Mus musculus Mtfr1 (Mitochondrial fission regulator 1)

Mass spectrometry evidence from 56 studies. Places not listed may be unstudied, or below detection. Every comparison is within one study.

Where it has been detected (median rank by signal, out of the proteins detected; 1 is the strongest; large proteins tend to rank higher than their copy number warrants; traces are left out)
• MIN6 cells  no. 1300 of 8300 (1 study)
• Hepa 1-6 cells  no. 1300 of 7800 (1 study)
• mIMCD3 cells  no. 2200 of 5400 (1 study)
• large intestine  no. 2800 of 7300 (1 study)
• lung adenocarcinoma cells  no. 3000 of 5500 (1 study)
• kidney  no. 3600 of 6600 (4 studies, 1800 to 4700)
• CGR8 cells  no. 3500 of 6000 (1 study)
• liver  no. 3700 of 6600 (19 studies, middle half 3200 to 4200)
• embryonic stem cells  no. 3600 of 5600 (5 studies, 1400 to 5600)
• peritoneal macrophages  no. 4100 of 6800 (1 study)
• muscle stem cells  no. 4100 of 6900 (1 study)
• hepatocytes  no. 4100 of 6600 (3 studies, 1600 to 5000)
• gonadal adipose tissue  no. 4100 of 6400 (1 study)
• pancreatic cancer cells  no. 4300 of 7100 (1 study)
• brain  no. 5500 of 11000 (1 study)
• IMG microglial cells  no. 4900 of 8100 (1 study)
• kidney tubules  no. 4500 of 6600 (1 study)
• CD8+ T cells  no. 4500 of 6800 (1 study)
• hepatoma cells  no. 5300 of 8600 (1 study)
• podocytes  no. 5000 of 7400 (1 study)
• embryonic fibroblasts  no. 5100 of 7700 (4 studies, 4400 to 5400)

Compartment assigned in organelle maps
• mitochondrion  E14TG2a cells

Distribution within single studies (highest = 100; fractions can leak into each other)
• kidney 100, liver 97, brain 48
• liver 100, kidney 87, lung 84, large intestine 46, down to stomach 31

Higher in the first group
• TLR9 ligand added vs none, in wild-type B cells stimulated with anti-IgM and anti-CD40, in splenic CD23+ B cells from mice, purified and stimulated in vitro: 1.8-fold (n=4)
• TLR9 ligand added vs none, in Rock1 knockout B cells stimulated with anti-IgM and anti-CD40, in splenic CD23+ B cells from mice, purified and stimulated in vitro: 1.8-fold (n=4)
• CD3/CD28 activation for 48 h vs non-stimulated, empty vector, in primary CD4+ T cells from mice transduced with an empty vector: 1.5-fold (n=4)
• 2i + LIF medium vs serum + LIF medium, in 46C mouse embryonic stem cells: 1.5-fold (n=2)
• 4 weeks vs 1 week of age, in kidney of C57BL/6J mice: 1.8-fold (n=10)
• NPLC0393 vs no NPLC0393, both with CCl4, in liver of male C57BL/6 mice: 1.3-fold (n=3)
• IgE and IL-33 vs untreated, in cultured primary mouse mast cells: 1.8-fold (n=4)
• postnatal day 15 vs day 10, in oocytes isolated from mouse ovaries: 1.6-fold (n=6)
• zygotene vs leptotene spermatocytes, in sorted male germ cells from mouse testis: 1.8-fold (n=3)
• cold (5 °C) vs thermoneutral (30 °C), 3 weeks, in subcutaneous white adipose tissue of male C57BL/6J mice: 2.6-fold (n=5)

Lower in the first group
• PD184352 (2 uM) vs no inhibitor, both GP33-stimulated for 24 h, in CD8 T cells sorted from lymph nodes of P14 TCR-transgenic mice after in vitro peptide stimulation: 1.5-fold (n=3)
• day 3 vs day 0 of reprogramming, wild-type, in mouse embryonic fibroblasts and early iPSC colonies during reprogramming with Yamanaka factors: 1.8-fold (n=3)
• Ssbp1 knockout vs control, in ultrapure mitochondria isolated from hearts of 17-week-old mice: 2-fold (n=5)
• 24 h 2D culture of primary hepatocytes vs whole liver, in primary hepatocytes isolated from liver of adult male C57BL/6NTac mice and 2D-cultured vs liver of adult male C57BL/6NTac mice: 2.9-fold (n=8)
• Mov10l1 conditional knockout vs littermate control, in testes of adult mice: 3-fold (n=5)

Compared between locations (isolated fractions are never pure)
• kidney vs brain, in Mus musculus: 2.1-fold higher (n=2)
• liver vs brain, in Mus musculus: 2-fold higher (n=2)

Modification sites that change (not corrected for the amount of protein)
• S129 phosphorylation (Q99MB2): chronic insulin vs untreated, both insulin-stimulated, in mouse 3T3-L1 adipocytes differentiated in culture: 2.1-fold higher (n=4)
• S129 phosphorylation (Q99MB2): JAK2 V617F vs wild-type JAK2, both untreated, in mouse Ba/F3 pro-B cells expressing JAK2: quantified only in V617F untreated (n=4)